**Metabolites of mouse KP lung cancer tumour-derived cells 24 h after medium change (HILIC negative mode)**

Lung tumours arising in KP mice, a conditional non-small-cell lung cancer model driven by oncogenic Kras and loss of p53, were used to establish cell lines. These lines carry wild-type DNA polymerase gamma, which replicates mitochondrial DNA. Cells were grown for 24 h after a medium change, rinsed in cold PBS and extracted in methanol–acetonitrile–water. Polar metabolites were profiled by hydrophilic-interaction LC-MS in negative ion mode.

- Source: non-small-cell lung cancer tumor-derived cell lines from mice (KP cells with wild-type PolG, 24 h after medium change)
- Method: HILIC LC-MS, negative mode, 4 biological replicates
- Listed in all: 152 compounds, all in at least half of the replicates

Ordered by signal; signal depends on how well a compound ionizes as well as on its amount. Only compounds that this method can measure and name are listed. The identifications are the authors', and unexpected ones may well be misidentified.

| rank | name | seen in |
| --- | --- | --- |
| 1 | Lactic acid | 4/4 |
| 2 | Malic acid | 4/4 |
| 3 | Glutamic acid | 4/4 |
| 4 | Taurine | 4/4 |
| 5 | Glutathione | 4/4 |
| 6 | Pyroglutamic acid | 4/4 |
| 7 | Succinic acid | 4/4 |
| 8 | Glutamine | 4/4 |
| 9 | Proline | 4/4 |
| 10 | Asparagine | 4/4 |
| 11 | Isoleucine | 4/4 |
| 12 | 3-Methyl-2-oxovaleric acid | 4/4 |
| 13 | Fumaric acid | 4/4 |
| 14 | Creatine phosphate | 4/4 |
| 15 | Glyceraldehyde 3-phosphate | 4/4 |
| 16 | Phosphoenolpyruvic acid | 4/4 |
| 17 | Isocitric acid | 4/4 |
| 18 | ATP | 4/4 |
| 19 | 2-Oxoglutaric acid | 4/4 |
| 20 | Citric acid | 4/4 |
| 21 | Galactitol | 4/4 |
| 22 | Alanine | 4/4 |
| 23 | Leucine | 4/4 |
| 24 | 3-Phosphoglyceric acid | 4/4 |
| 25 | Aspartic acid | 4/4 |
| 26 | UDP-galactose | 4/4 |
| 27 | Citramalic acid | 4/4 |
| 28 | Glucose | 4/4 |
| 29 | Arginine | 4/4 |
| 30 | Serine | 4/4 |
| 31 | 5-Aminolevulinic acid | 4/4 |
| 32 | Glycine | 4/4 |
| 33 | NAD+ | 4/4 |
| 34 | UDP-N-acetylgalactosamine | 4/4 |
| 35 | ADP | 4/4 |
| 36 | Pyruvic acid | 4/4 |
| 37 | Gluconic acid | 4/4 |
| 38 | Tyrosine | 4/4 |
| 39 | Sarcosine | 4/4 |
| 40 | trans-Aconitic acid | 4/4 |
| 41 | Phenylalanine | 4/4 |
| 42 | Glyceric acid | 4/4 |
| 43 | UTP | 4/4 |
| 44 | Threonine | 4/4 |
| 45 | Creatine | 4/4 |
| 46 | Glucose 6-phosphate | 4/4 |
| 47 | Methionine | 4/4 |
| 48 | Malonic acid | 4/4 |
| 49 | Itaconic acid | 4/4 |
| 50 | Allantoin | 4/4 |
| 51 | Valine | 4/4 |
| 52 | dGDP | 4/4 |
| 53 | Pyridoxine | 4/4 |
| 54 | Pantothenic acid | 4/4 |
| 55 | Glycerol 3-phosphate | 4/4 |
| 56 | N-Acetylserine | 4/4 |
| 57 | Dihydroxyacetone phosphate | 4/4 |
| 58 | N-Acetylalanine | 4/4 |
| 59 | Hypotaurine | 4/4 |
| 60 | Ribitol | 4/4 |
| 61 | CTP | 4/4 |
| 62 | Fructose 6-phosphate | 4/4 |
| 63 | Uracil | 4/4 |
| 64 | N-Acetylmethionine | 4/4 |
| 65 | Xanthine | 4/4 |
| 66 | GABA | 4/4 |
| 67 | Thiamine | 4/4 |
| 68 | Creatinine | 4/4 |
| 69 | Tryptophan | 4/4 |
| 70 | Ophthalmic acid | 4/4 |
| 71 | Fructose 1,6-bisphosphate | 4/4 |
| 72 | 3-Hydroxybutyric acid | 4/4 |
| 73 | Ornithine | 4/4 |
| 74 | UDP | 4/4 |
| 75 | N-Acetylaspartic acid | 4/4 |
| 76 | 3-Hydroxy-3-methylglutaric acid | 4/4 |
| 77 | Caproic acid | 4/4 |
| 78 | Glutaric acid | 4/4 |
| 79 | AMP | 4/4 |
| 80 | GTP | 4/4 |
| 81 | Lysine | 4/4 |
| 82 | Adenine | 4/4 |
| 83 | ITP | 4/4 |
| 84 | N-Formylmethionine | 4/4 |
| 85 | Histidine | 4/4 |
| 86 | Citrulline | 4/4 |
| 87 | N-Acetylglutamic acid | 4/4 |
| 88 | Cystine | 4/4 |
| 89 | GDP | 4/4 |
| 90 | 2-Aminoadipic acid | 4/4 |
| 91 | Pyridoxal | 4/4 |
| 92 | Homovanillic acid | 4/4 |
| 93 | 4-Acetamidobutanoic acid | 4/4 |
| 94 | O-Phosphoserine | 4/4 |
| 95 | N-Acetylneuraminic acid | 4/4 |
| 96 | Glucuronic acid | 4/4 |
| 97 | Guanosine | 4/4 |
| 98 | GDP-mannose | 4/4 |
| 99 | NADPH | 4/4 |
| 100 | 3-Aminoisobutyric acid | 4/4 |
| 101 | 3-(2-Hydroxyphenyl)propanoic acid | 4/4 |
| 102 | Erythritol | 4/4 |
| 103 | 2-Methylcitric acid | 4/4 |
| 104 | Guanidoacetic acid | 3/4 |
| 105 | UMP | 4/4 |
| 106 | Propionic acid | 4/4 |
| 107 | N-Acetylglycine | 4/4 |
| 108 | N-Formylglycine | 4/4 |
| 109 | 2-Hydroxy-4-(methylthio)butyric acid | 4/4 |
| 110 | 3-Methylglutaconic acid | 4/4 |
| 111 | Thymine | 4/4 |
| 112 | CMP | 4/4 |
| 113 | Phosphoethanolamine | 4/4 |
| 114 | NADP+ | 4/4 |
| 115 | Butyric acid | 4/4 |
| 116 | CDP | 4/4 |
| 117 | 2-Hydroxypyridine | 4/4 |
| 118 | Homocysteic acid | 4/4 |
| 119 | Urocanic acid | 4/4 |
| 120 | IMP | 4/4 |
| 121 | Pyrrole-2-carboxylic acid | 4/4 |
| 122 | Nicotinic acid | 4/4 |
| 123 | Carnosine | 4/4 |
| 124 | N-Acetylmannosamine | 4/4 |
| 125 | Dihydroorotic acid | 4/4 |
| 126 | Glucosamine 6-sulfate | 4/4 |
| 127 | N-Acetylleucine | 4/4 |
| 128 | dATP | 4/4 |
| 129 | FAD | 4/4 |
| 130 | Methyl 4-aminobutyrate | 4/4 |
| 131 | 5'-Methylthioadenosine | 4/4 |
| 132 | Pipecolic acid | 4/4 |
| 133 | Pterin | 3/4 |
| 134 | NADH | 4/4 |
| 135 | Mevalonic acid | 4/4 |
| 136 | 4-Pyridoxic acid | 4/4 |
| 137 | MHPG | 4/4 |
| 138 | dAMP | 4/4 |
| 139 | Trehalose | 4/4 |
| 140 | GMP | 4/4 |
| 141 | 2-Keto-3-deoxygluconic acid | 4/4 |
| 142 | Thiamine pyrophosphate | 4/4 |
| 143 | Oxaloacetic acid | 4/4 |
| 144 | 3-Methylhistidine | 4/4 |
| 145 | Cytosine | 4/4 |
| 146 | Acetyl-CoA | 4/4 |
| 147 | S-Adenosylhomocysteine | 4/4 |
| 148 | N-Acetylphenylalanine | 4/4 |
| 149 | Kynurenine | 4/4 |
| 150 | 3-Methoxytyrosine | 4/4 |
| 151 | Coenzyme A | 4/4 |
| 152 | ADP-ribose | 2/4 |

Lactic acid, the end product of glycolysis, leads the list, ahead of malate and glutamate. Many citric acid cycle intermediates (succinate, fumarate, isocitrate, 2-oxoglutarate, citrate) and glycolytic intermediates such as phosphoenolpyruvate and glyceraldehyde 3-phosphate are well represented. Ion counts also reflect how readily each compound ionizes, so comparisons between different compounds are rough.